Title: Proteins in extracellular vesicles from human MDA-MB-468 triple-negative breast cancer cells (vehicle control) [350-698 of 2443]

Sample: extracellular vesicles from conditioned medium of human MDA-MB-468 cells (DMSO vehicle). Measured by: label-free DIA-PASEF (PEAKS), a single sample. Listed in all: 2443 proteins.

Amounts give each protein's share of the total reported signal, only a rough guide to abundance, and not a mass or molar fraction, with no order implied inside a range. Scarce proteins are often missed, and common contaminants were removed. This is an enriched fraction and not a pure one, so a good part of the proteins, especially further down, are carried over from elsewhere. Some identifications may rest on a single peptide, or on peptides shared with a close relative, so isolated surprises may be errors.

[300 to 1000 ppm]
A1BG – Alpha-1B-glycoprotein: usual location: secreted
ADAM9 – Disintegrin and metalloproteinase domain-containing protein 9: usual location: cell membrane and secreted
AP2A2 – AP-2 complex subunit alpha-2: usual location: cell membrane and membrane
APLP2 – Amyloid beta precursor like protein 2: usual location: cell membrane and nucleus
ARHGDIB – Rho GDP-dissociation inhibitor 2: usual location: cytoplasm and cytosol
ATP6V1C1 – V-type proton ATPase subunit C 1: usual location: cytoplasmic vesicle and secretory vesicle
BAIAP2L1 – BAR/IMD domain-containing adapter protein 2-like 1: usual location: cytoplasm and cytoskeleton
CAB39 – Calcium-binding protein 39: usual location: cytoplasm
CAPN1 – Calpain-1 catalytic subunit: usual location: cytoplasm and cell membrane
CAPNS1 – Calpain small subunit 1: usual location: cytoplasm and cell membrane
CCT4 – T-complex protein 1 subunit delta: usual location: cytoplasm and melanosome
CHMP5 – Charged multivesicular body protein 5: usual location: cytoplasm and cytosol
CLDN10 – Claudin-10: usual location: cell junction and tight junction
CREG1 – Protein CREG1: usual location: secreted
DBI – Acyl-CoA-binding protein: usual location: endoplasmic reticulum and Golgi
DNAJA1 – DnaJ homolog subfamily A member 1: usual location: membrane and cytoplasm
DPYSL2 – Dihydropyrimidinase-related protein 2: usual location: cytoplasm and cytosol
ECE1 – Endothelin-converting enzyme 1: usual location: cell membrane
EIF5AL1 – Eukaryotic translation initiation factor 5A-1-like: usual location: cytoplasm and nucleus
EPHB3 – Ephrin type-B receptor 3: usual location: cell membrane and cell projection
EXOC2 – Exocyst complex component 2: usual location: midbody and midbody ring
FLNB – Filamin-B: usual location: cytoplasm and cell cortex
FLOT2 – Flotillin-2: usual location: cell membrane and membrane
GDI1 – Rab GDP dissociation inhibitor alpha: usual location: cytoplasm and Golgi
GIPC1 – PDZ domain-containing protein GIPC1: usual location: cytoplasm and membrane
GLO1 – Lactoylglutathione lyase
GNAQ – Guanine nucleotide-binding protein G(q) subunit alpha: usual location: cell membrane and Golgi
GNG5 – Guanine nucleotide-binding protein G(I)/G(S)/G(O) subunit gamma-5: usual location: cell membrane
GPC4 – Glypican-4: usual location: cell membrane and secreted
HINT1 – Adenosine 5'-monophosphoramidase HINT1: usual location: cytoplasm and nucleus
HLA-B – HLA class I histocompatibility antigen, B alpha chain: usual location: cell membrane and endoplasmic reticulum
INSR – Insulin receptor: usual location: cell membrane and late endosome
KIF23 – Kinesin-like protein KIF23: usual location: nucleus and cytoplasm
KIRREL1 – Kin of IRRE-like protein 1: usual location: cell membrane
KPNB1 – Importin subunit beta-1: usual location: cytoplasm and nucleus
KRT7 – Keratin, type II cytoskeletal 7: usual location: cytoplasm
LAPTM4A – Lysosomal-associated transmembrane protein 4A: usual location: endomembrane system
LDHB – L-lactate dehydrogenase B chain: usual location: cytoplasm and mitochondrion
M6PR – Cation-dependent mannose-6-phosphate receptor: usual location: lysosome
MEAK7 – MTOR-associated protein MEAK7: usual location: membrane and cytoplasm
MVB12B – Multivesicular body subunit 12B: usual location: endosome and late endosome membrane
NAMPT – Nicotinamide phosphoribosyltransferase: usual location: nucleus and cytoplasm
NOTCH2 – Neurogenic locus notch homolog protein 2: usual location: cell membrane and nucleus
NRAS – GTPase NRas: usual location: cell membrane and Golgi
NRBP1 – Nuclear receptor-binding protein: usual location: cytoplasm and cell cortex
NRP1 – Neuropilin-1: usual location: secreted and mitochondrion
PAICS – Bifunctional phosphoribosylaminoimidazole carboxylase/phosphoribosylaminoimidazole succinocarboxamide synthetase
PARK7 – Parkinson disease protein 7: usual location: cell membrane and cytoplasm
PCBP1 – Poly(rC)-binding protein 1: usual location: nucleus and cytoplasm
PEF1 – Peflin: usual location: cytoplasm and endoplasmic reticulum
PGLS – 6-phosphogluconolactonase: usual location: cytoplasm
PKP2 – Plakophilin-2: usual location: nucleus and cell junction
PREP – Prolyl endopeptidase: usual location: cytoplasm
PSAP – Prosaposin: usual location: lysosome and secreted
PSMB3 – Proteasome subunit beta type-3: usual location: cytoplasm and nucleus
PSMB4 – Proteasome subunit beta type-4: usual location: cytoplasm and nucleus
PSME2 – Proteasome activator complex subunit 2
RAB13 – Ras-related protein Rab-13: usual location: cell membrane and cytoplasmic vesicle membrane
RAB6C – Ras-related protein Rab-6C: usual location: nucleus and cytoplasm
RNH1 – Ribonuclease inhibitor: usual location: cytoplasm and nucleus
RPL15 – Large ribosomal subunit protein eL15: usual location: cytoplasm
RPLP0P6 – Putative ribosomal protein uL10-like
RPLP1 – Large ribosomal subunit protein P1
RPS13 – Small ribosomal subunit protein uS15: usual location: cytoplasm and nucleus
SLC1A4 – Neutral amino acid transporter A: usual location: membrane and melanosome
SLC35F2 – Solute carrier family 35 member F2: usual location: membrane
SLC44A2 – Choline transporter-like protein 2: usual location: cell membrane and mitochondrion
SLC7A5 – Large neutral amino acids transporter small subunit 1: usual location: apical cell membrane and cell membrane
SOD1 – Superoxide dismutase [Cu-Zn]: usual location: cytoplasm and nucleus
SPTAN1 – Spectrin alpha chain, non-erythrocytic 1: usual location: cytoplasm and cytoskeleton
STXBP2 – Syntaxin-binding protein 2
TAOK3 – Serine/threonine-protein kinase TAO3: usual location: cytoplasm and cell membrane
TNFAIP2 – Tumor necrosis factor alpha-induced protein 2
UBASH3B – Ubiquitin-associated and SH3 domain-containing protein B: usual location: cytoplasm and nucleus
UGP2 – UTP--glucose-1-phosphate uridylyltransferase: usual location: cytoplasm
VAMP7 – Vesicle-associated membrane protein 7: usual location: cytoplasmic vesicle and secretory vesicle membrane
VANGL1 – Vang-like protein 1: usual location: cell membrane
VNN2 – Pantetheine hydrolase VNN2: usual location: cell membrane
VOPP1 – WW domain binding protein VOPP1: usual location: cytoplasmic vesicle membrane and late endosome membrane
ZDHHC5 – Palmitoyltransferase ZDHHC5: usual location: cell membrane and synapse

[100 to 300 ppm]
ACP1 – Low molecular weight phosphotyrosine protein phosphatase: usual location: cytoplasm
AHCY – Adenosylhomocysteinase: usual location: cytoplasm and melanosome
AHCYL1 – S-adenosylhomocysteine hydrolase-like protein 1: usual location: endoplasmic reticulum and cytoplasm
ALDH1A3 – Retinaldehyde dehydrogenase 3: usual location: cytoplasm
ALPP – Alkaline phosphatase, placental type: usual location: cell membrane
AP2A1 – AP-2 complex subunit alpha-1: usual location: cell membrane and membrane
APRT – Adenine phosphoribosyltransferase: usual location: cytoplasm
ARF4 – ADP-ribosylation factor 4: usual location: Golgi and membrane
ARF5 – ADP-ribosylation factor 5: usual location: Golgi and cytoplasm
ARHGEF39 – Rho guanine nucleotide exchange factor 39: usual location: cell membrane
ARPC2 – Actin-related protein 2/3 complex subunit 2: usual location: cytoplasm and cytoskeleton
ARPC3 – Actin-related protein 2/3 complex subunit 3: usual location: cytoplasm and cytoskeleton
ATP2B1 – Plasma membrane calcium-transporting ATPase 1: usual location: cell membrane and basolateral cell membrane
ATP6V1A – V-type proton ATPase catalytic subunit A: usual location: cytoplasm and cytosol
B4GALT1 – Beta-1,4-galactosyltransferase 1: usual location: Golgi and cell membrane
BCAM – Basal cell adhesion molecule: usual location: cell membrane
BPNT2 – Golgi-resident adenosine 3',5'-bisphosphate 3'-phosphatase: usual location: Golgi
BTN2A1 – Butyrophilin subfamily 2 member A1: usual location: membrane
CA9 – Carbonic anhydrase 9: usual location: nucleus and nucleolus
CANX – Calnexin: usual location: endoplasmic reticulum and mitochondrion
CAPG – Macrophage-capping protein: usual location: nucleus and cytoplasm
CAPZA2 – F-actin-capping protein subunit alpha-2
CAV1 – Caveolin-1: usual location: Golgi and cell membrane
CBR1 – Carbonyl reductase [NADPH] 1: usual location: cytoplasm
CCT5 – T-complex protein 1 subunit epsilon: usual location: cytoplasm and cytoskeleton
CD151 – CD151 antigen: usual location: cell membrane
CD276 – CD276 antigen: usual location: membrane
CD2AP – CD2-associated protein: usual location: cytoplasm and cytoskeleton
CD55 – Complement decay-accelerating factor: usual location: cell membrane and secreted
CD82 – CD82 antigen: usual location: cell membrane and cytoplasmic vesicle
CDC42SE2 – CDC42 small effector protein 2: usual location: cytoplasm and cytoskeleton
CDH3 – Cadherin-3: usual location: cell membrane
CEACAM1 – Cell adhesion molecule CEACAM1: usual location: cell membrane and lateral cell membrane
CEMIP2 – Cell surface hyaluronidase CEMIP2: usual location: cell membrane
CFB – Complement factor B: usual location: secreted and cell surface
CHP1 – Calcineurin B homologous protein 1: usual location: nucleus and cytoplasm
CIB1 – Calcium and integrin-binding protein 1: usual location: membrane and cell membrane
CKB – Creatine kinase B-type: usual location: cytoplasm and cytosol
CLDN3 – Claudin-3: usual location: cell junction and tight junction
CNDP2 – Cytosolic non-specific dipeptidase: usual location: cytoplasm
CNNM4 – Metal transporter CNNM4: usual location: cell membrane
COL3A1 – Collagen alpha-1(III) chain: usual location: secreted and extracellular space
COPA – Coatomer subunit alpha: usual location: cytoplasm and Golgi
CORO1B – Coronin-1B: usual location: cytoplasm and cytoskeleton
CPM – Carboxypeptidase M: usual location: cell membrane
CPNE8 – Copine-8
CSRP1 – Cysteine and glycine-rich protein 1: usual location: nucleus
CTPS1 – CTP synthase 1: usual location: cytoplasm and cytosol
CTSB – Cathepsin B: usual location: lysosome and melanosome
CTSC – Dipeptidyl peptidase 1: usual location: lysosome
CTTN – Src substrate cortactin: usual location: cytoplasm and cytoskeleton
DBN1 – Drebrin: usual location: cytoplasm and cell projection
DDAH1 – N(G),N(G)-dimethylarginine dimethylaminohydrolase 1
DDT – D-dopachrome decarboxylase: usual location: cytoplasm
DHCR24 – Delta(24)-sterol reductase: usual location: endoplasmic reticulum and Golgi
DIAPH1 – Protein diaphanous homolog 1: usual location: cell membrane and cell projection
DIP2A – Disco-interacting protein 2 homolog A: usual location: cell membrane and mitochondrion
DNAJA2 – DnaJ homolog subfamily A member 2: usual location: membrane
DNASE1L1 – Deoxyribonuclease-1-like 1: usual location: endoplasmic reticulum
DNASE2 – Deoxyribonuclease-2-alpha: usual location: lysosome
DOP1B – Protein DOP1B: usual location: early endosome membrane and Golgi
DYNLL1 – Dynein light chain 1, cytoplasmic: usual location: cytoplasm and cytoskeleton
EEF1B2 – Elongation factor 1-beta
EFNB1 – Ephrin-B1: usual location: cell membrane and membrane raft
EIF3B – Eukaryotic translation initiation factor 3 subunit B: usual location: cytoplasm and stress granule
EIF5A2 – Eukaryotic translation initiation factor 5A-2: usual location: cytoplasm and nucleus
ENG – Endoglin: usual location: cell membrane
ENOPH1 – Enolase-phosphatase E1: usual location: cytoplasm and nucleus
EPB41L5 – Band 4.1-like protein 5: usual location: cytoplasm and cell junction
EPHA2 – Ephrin type-A receptor 2: usual location: cell membrane and cell projection
EPHB4 – Ephrin type-B receptor 4: usual location: cell membrane
EPHX1 – Epoxide hydrolase 1: usual location: microsome membrane and endoplasmic reticulum
EVA1B – Protein eva-1 homolog B: usual location: membrane
EXOC1 – Exocyst complex component 1: usual location: midbody and midbody ring
EXOC4 – Exocyst complex component 4: usual location: midbody and midbody ring
EXOC5 – Exocyst complex component 5: usual location: cytoplasm and midbody
EXOC7 – Exocyst complex component 7: usual location: cytoplasm and cytosol
FAM3C – Protein FAM3C: usual location: secreted and cytoplasmic vesicle
FH – Fumarate hydratase, mitochondrial: usual location: mitochondrion and cytoplasm
FHL2 – Four and a half LIM domains protein 2: usual location: cytoplasm and nucleus
FKBP4 – Peptidyl-prolyl cis-trans isomerase FKBP4: usual location: cytoplasm and cytosol
GALNT2 – Polypeptide N-acetylgalactosaminyltransferase 2: usual location: Golgi and secreted
GALNT7 – N-acetylgalactosaminyltransferase 7: usual location: Golgi
GAPDHS – Glyceraldehyde-3-phosphate dehydrogenase, testis-specific: usual location: cytoplasm
GART – Trifunctional purine biosynthetic protein adenosine-3
GCA – Grancalcin: usual location: cytoplasm and cytoplasmic granule membrane
GGCT – Gamma-glutamylcyclotransferase
GLIPR2 – Golgi-associated plant pathogenesis-related protein 1: usual location: Golgi
GMDS – GDP-mannose 4,6 dehydratase
GNA13 – Guanine nucleotide-binding protein subunit alpha-13: usual location: cell membrane and melanosome
GOLGA7 – Golgin subfamily A member 7: usual location: Golgi
GRHPR – Glyoxylate reductase/hydroxypyruvate reductase
HNRNPK – Heterogeneous nuclear ribonucleoprotein K: usual location: cytoplasm and nucleus
HOMER3 – Homer protein homolog 3: usual location: cytoplasm and postsynaptic density
HPRT1 – Hypoxanthine-guanine phosphoribosyltransferase: usual location: cytoplasm
HS2ST1 – Heparan sulfate 2-O-sulfotransferase 1: usual location: Golgi
HSP90AA2P – Heat shock protein HSP 90-alpha A2: usual location: cytoplasm
HSP90AB3P – Putative heat shock protein HSP 90-beta-3: usual location: cytoplasm
HSP90B1 – Endoplasmin: usual location: endoplasmic reticulum and sarcoplasmic reticulum lumen
HSPA4L – Heat shock 70 kDa protein 4L: usual location: cytoplasm and nucleus
HSPA5 – Endoplasmic reticulum chaperone BiP: usual location: endoplasmic reticulum and melanosome
IFNGR1 – Interferon gamma receptor 1: usual location: cell membrane
IGSF3 – Immunoglobulin superfamily member 3: usual location: membrane
ILF2 – Interleukin enhancer-binding factor 2: usual location: nucleus and nucleolus
ILF3 – Interleukin enhancer-binding factor 3: usual location: nucleus and nucleolus
IPO5 – Importin-5: usual location: cytoplasm and nucleus
ISYNA1 – Inositol-3-phosphate synthase 1: usual location: cytoplasm
ITGA8 – Integrin alpha-8: usual location: membrane and cell membrane
KCNH1 – Voltage-gated delayed rectifier potassium channel KCNH1: usual location: cell membrane and nucleus
KCNN4 – Intermediate conductance calcium-activated potassium channel protein 4: usual location: cell membrane and cell projection
KIAA0319L – Dyslexia-associated protein KIAA0319-like protein: usual location: cytoplasmic granule membrane and Golgi
KRT18 – Keratin, type I cytoskeletal 18: usual location: nucleus and cytoplasm
KYNU – Kynureninase: usual location: cytoplasm and cytosol
LGALS1 – Galectin-1: usual location: secreted and extracellular space
LIN7C – Protein lin-7 homolog C: usual location: cell membrane and basolateral cell membrane
LIPG – Endothelial lipase: usual location: secreted
LLGL2 – LLGL scribble cell polarity complex component 2: usual location: cytoplasm
LMAN2 – Vesicular integral-membrane protein VIP36: usual location: endoplasmic reticulum and Golgi
LMNA – Prelamin-A/C: usual location: nucleus and nucleoplasm
LRRC1 – Leucine-rich repeat-containing protein 1: usual location: cytoplasm and membrane
LRRC57 – Leucine-rich repeat-containing protein 57: usual location: membrane
LYPLA2 – Acyl-protein thioesterase 2: usual location: cytoplasm
MAPKAPK3 – MAP kinase-activated protein kinase 3: usual location: nucleus and cytoplasm
MET – Hepatocyte growth factor receptor: usual location: membrane and secreted
MICALL1 – MICAL-like protein 1: usual location: recycling endosome membrane and late endosome membrane
MITD1 – MIT domain-containing protein 1: usual location: late endosome membrane and midbody
MUC1 – Mucin-1: usual location: apical cell membrane and secreted
MYO1H – Unconventional myosin-Ih
MYO6 – Unconventional myosin-VI: usual location: Golgi and nucleus
NAP1L1 – Nucleosome assembly protein 1-like 1: usual location: nucleus and melanosome
NARS1 – Asparagine--tRNA ligase, cytoplasmic: usual location: cytoplasm
NDRG1 – Protein NDRG1: usual location: cytoplasm and cytosol
NECTIN2 – Nectin-2: usual location: cell membrane
NECTIN4 – Nectin-4: usual location: cell membrane and cell junction
NHERF2 – Na(+)/H(+) exchange regulatory cofactor NHE-RF2: usual location: endomembrane system and nucleus
NHSL1 – NHS-like protein 1
NIBAN1 – Protein Niban 1: usual location: cytoplasm and membrane
NPEPPS – Puromycin-sensitive aminopeptidase: usual location: cytoplasm and cytosol
NSDHL – Sterol-4-alpha-carboxylate 3-dehydrogenase, decarboxylating: usual location: endoplasmic reticulum and lipid droplet
NT5DC1 – 5'-nucleotidase domain-containing protein 1
OLA1 – Obg-like ATPase 1: usual location: cytoplasm and nucleus
PADI2 – Protein-arginine deiminase type-2: usual location: cytoplasm
PAFAH1B2 – Platelet-activating factor acetylhydrolase IB subunit alpha2: usual location: cytoplasm
PAFAH1B3 – Platelet-activating factor acetylhydrolase IB subunit alpha1: usual location: cytoplasm
PALS1 – Protein PALS1: usual location: Golgi and cell membrane
PATJ – InaD-like protein: usual location: cell junction and tight junction
PDCD10 – Programmed cell death protein 10: usual location: cytoplasm and Golgi
PDIA3 – Protein disulfide-isomerase A3: usual location: endoplasmic reticulum and melanosome
PDXK – Pyridoxal kinase: usual location: cytoplasm and cytosol
PFKP – ATP-dependent 6-phosphofructokinase, platelet type: usual location: cytoplasm
PGM1 – Phosphoglucomutase-1: usual location: cytoplasm
PHLDA1 – Pleckstrin homology-like domain family A member 1: usual location: cytoplasm and cytoplasmic vesicle
PHLDA3 – Pleckstrin homology-like domain family A member 3: usual location: cytoplasm and membrane
PHLPP1 – PH domain leucine-rich repeat-containing protein phosphatase 1: usual location: cytoplasm and membrane
PIN1 – Peptidyl-prolyl cis-trans isomerase NIMA-interacting 1: usual location: nucleus and cytoplasm
PITPNB – Phosphatidylinositol transfer protein beta isoform: usual location: Golgi and endoplasmic reticulum
PLD3 – 5'-3' exonuclease PLD3: usual location: endoplasmic reticulum and lysosome
PLP2 – Proteolipid protein 2: usual location: membrane
PLSCR3 – Phospholipid scramblase 3: usual location: mitochondrion and nucleus
PLXNA2 – Plexin-A2: usual location: cell membrane
PODXL – Podocalyxin: usual location: apical cell membrane and cell projection
PPP2CA – Serine/threonine-protein phosphatase 2A catalytic subunit alpha isoform: usual location: cytoplasm and nucleus
PPP2CB – Serine/threonine-protein phosphatase 2A catalytic subunit beta isoform: usual location: cytoplasm and nucleus
PRKAR1A – cAMP-dependent protein kinase type I-alpha regulatory subunit: usual location: cell membrane
PSEN1 – Presenilin-1: usual location: endoplasmic reticulum and Golgi
PSMA4 – Proteasome subunit alpha type-4: usual location: cytoplasm and nucleus
PSMA7 – Proteasome subunit alpha type-7: usual location: cytoplasm and nucleus
PSMB1 – Proteasome subunit beta type-1: usual location: cytoplasm and nucleus
PSMB2 – Proteasome subunit beta type-2: usual location: cytoplasm and nucleus
PSME1 – Proteasome activator complex subunit 1
PTBP1 – Polypyrimidine tract-binding protein 1: usual location: nucleus
RAB11B – Ras-related protein Rab-11B: usual location: recycling endosome membrane and cytoplasmic vesicle
RAB18 – Ras-related protein Rab-18: usual location: endoplasmic reticulum and Golgi
RAB1B – Ras-related protein Rab-1B: usual location: cytoplasm and membrane
RAB21 – Ras-related protein Rab-21: usual location: endoplasmic reticulum and Golgi
RAB23 – Ras-related protein Rab-23: usual location: cell membrane and cytoplasm
RAB27B – Ras-related protein Rab-27B: usual location: membrane and late endosome
RAB35 – Ras-related protein Rab-35: usual location: cell membrane and membrane
RACGAP1 – Rac GTPase-activating protein 1: usual location: nucleus and cytoplasm
RACK1 – Small ribosomal subunit protein RACK1: usual location: cell membrane and cytoplasm
RAP2B – Ras-related protein Rap-2b: usual location: recycling endosome membrane
RAP2C – Ras-related protein Rap-2c: usual location: cytoplasm and recycling endosome membrane
RARS1 – Arginine--tRNA ligase, cytoplasmic: usual location: cytoplasm and cytosol
RHEB – GTP-binding protein Rheb: usual location: endomembrane system and lysosome
RHOC – Rho-related GTP-binding protein RhoC: usual location: cell membrane and cleavage furrow
RNPEP – Aminopeptidase B: usual location: secreted
RP2 – Protein XRP2: usual location: cell membrane and cell projection
RPL10 – Large ribosomal subunit protein uL16: usual location: cytoplasm
RPL14 – Large ribosomal subunit protein eL14: usual location: cytoplasm
RPL17 – Large ribosomal subunit protein uL22: usual location: cytoplasm
RPL18 – Large ribosomal subunit protein eL18: usual location: cytoplasm and cytosol
RPL18A – Large ribosomal subunit protein eL20: usual location: cytoplasm
RPL5 – Large ribosomal subunit protein uL18: usual location: cytoplasm and nucleus
RPL6 – Large ribosomal subunit protein eL6: usual location: cytoplasm and cytosol
RPL7 – Large ribosomal subunit protein uL30: usual location: cytoplasm
RPL7A – Large ribosomal subunit protein eL8: usual location: cytoplasm
RPLP2 – Large ribosomal subunit protein P2
RPS15A – Small ribosomal subunit protein uS8: usual location: cytoplasm and nucleus
RPS18 – Small ribosomal subunit protein uS13: usual location: cytoplasm
RPS3 – Small ribosomal subunit protein uS3: usual location: cytoplasm and nucleus
RPS3A – Small ribosomal subunit protein eS1: usual location: cytoplasm and nucleus
RPS6 – Small ribosomal subunit protein eS6: usual location: cytoplasm and nucleus
RPS9 – Small ribosomal subunit protein uS4: usual location: cytoplasm and nucleus
RRAS2 – Ras-related protein R-Ras2: usual location: cell membrane and Golgi
RSU1 – Ras suppressor protein 1
RTN4 – Reticulon-4: usual location: endoplasmic reticulum and cell membrane
S100A13 – Protein S100-A13: usual location: cytoplasm and secreted
SAR1A – Small COPII coat GTPase SAR1A: usual location: endoplasmic reticulum and Golgi
SARS1 – Serine--tRNA ligase, cytoplasmic: usual location: cytoplasm and nucleus
SCAMP3 – Secretory carrier-associated membrane protein 3: usual location: membrane
SCARB2 – Lysosome membrane protein 2: usual location: lysosome
SCRIB
SEPTIN7 – Septin-7: usual location: cytoplasm and chromosome
SEPTIN9 – Septin-9: usual location: cytoplasm and cytoskeleton
SERINC1 – Serine incorporator 1: usual location: endoplasmic reticulum
SERPINA3 – Alpha-1-antichymotrypsin: usual location: secreted
SERPINB1 – Leukocyte elastase inhibitor: usual location: secreted and cytoplasm
SERPINB6 – Serpin B6: usual location: cytoplasm
SLC11A2 – Natural resistance-associated macrophage protein 2: usual location: early endosome membrane and apical cell membrane
SLC1A3 – Excitatory amino acid transporter 1: usual location: cell membrane
SLC31A1 – High affinity copper uptake protein 1: usual location: cell membrane and early endosome membrane
SLC34A2 – Sodium-dependent phosphate transport protein 2B: usual location: apical cell membrane
SLC35B2 – Adenosine 3'-phospho 5'-phosphosulfate transporter 1: usual location: Golgi
SLC43A3 – Equilibrative nucleobase transporter 1: usual location: basolateral cell membrane
SLC4A2 – Anion exchange protein 2: usual location: apical cell membrane and basolateral cell membrane
SLC4A7 – Sodium bicarbonate cotransporter 3: usual location: basolateral cell membrane and apical cell membrane
SLC7A1 – High affinity cationic amino acid transporter 1: usual location: cell membrane
SNAP23 – Synaptosomal-associated protein 23: usual location: cell membrane and synapse
SND1 – Staphylococcal nuclease domain-containing protein 1: usual location: cytoplasm and nucleus
SORT1 – Sortilin: usual location: Golgi and endosome membrane
SPARC – SPARC: usual location: secreted and extracellular space
SPINT2 – Kunitz-type protease inhibitor 2: usual location: cell membrane and cytoplasm
SQSTM1 – Sequestosome-1: usual location: cytoplasmic vesicle and autophagosome
SRP9 – Signal recognition particle 9 kDa protein: usual location: cytoplasm
ST13 – Hsc70-interacting protein: usual location: cytoplasm
ST13P4 – Putative protein FAM10A4: usual location: cytoplasm
STAT3 – Signal transducer and activator of transcription 3: usual location: cytoplasm and nucleus
STEAP3 – Metalloreductase STEAP3: usual location: endosome membrane
STMN1 – Stathmin: usual location: cytoplasm and cytoskeleton
STRA6 – Receptor for retinol uptake STRA6: usual location: cell membrane
STX4 – Syntaxin-4: usual location: cell membrane and cell projection
STX7 – Syntaxin-7: usual location: early endosome membrane
SYNCRIP – Heterogeneous nuclear ribonucleoprotein Q: usual location: cytoplasm and microsome
TALDO1 – Transaldolase: usual location: nucleus and cytoplasm
TFG – Protein TFG: usual location: endoplasmic reticulum
TM9SF3 – Transmembrane 9 superfamily member 3: usual location: membrane
TMEM165 – Putative divalent cation/proton antiporter TMEM165: usual location: Golgi
TMEM87A – Transmembrane protein 87A: usual location: cell membrane and Golgi
TMEM87B – Transmembrane protein 87B: usual location: Golgi
TPD52L2 – Tumor protein D54
TPT1 – Translationally-controlled tumor protein: usual location: cytoplasm
TUBA1B – Tubulin alpha-1B chain: usual location: cytoplasm and cytoskeleton
TUBA4A – Tubulin alpha-4A chain: usual location: cytoplasm and cytoskeleton
UBE2L3 – Ubiquitin-conjugating enzyme E2 L3: usual location: nucleus and cytoplasm
UBE2N – Ubiquitin-conjugating enzyme E2 N: usual location: nucleus and cytoplasm
UPF1 – Regulator of nonsense transcripts 1: usual location: cytoplasm and p-body
VAMP3 – Vesicle-associated membrane protein 3: usual location: early endosome membrane and recycling endosome membrane
VARS1 – Valine--tRNA ligase
VASP – Vasodilator-stimulated phosphoprotein: usual location: cytoplasm and cytoskeleton
VPS25 – Vacuolar protein-sorting-associated protein 25: usual location: cytoplasm and endosome membrane
VPS37C – Vacuolar protein sorting-associated protein 37C: usual location: late endosome membrane
VPS4B – Vacuolar protein sorting-associated protein 4B: usual location: late endosome membrane
VTCN1 – V-set domain-containing T-cell activation inhibitor 1: usual location: cell membrane
WASF2 – Actin-binding protein WASF2: usual location: cytoplasm and cytoskeleton
WLS – Protein wntless homolog: usual location: Golgi and cytoplasmic vesicle membrane
XPO1 – Exportin-1: usual location: cytoplasm and nucleus
XRCC6 – X-ray repair cross-complementing protein 6: usual location: nucleus and chromosome
YARS1 – Tyrosine--tRNA ligase, cytoplasmic: usual location: cytoplasm and nucleus
ZC3HAV1 – Zinc finger CCCH-type antiviral protein 1: usual location: cytoplasm and nucleus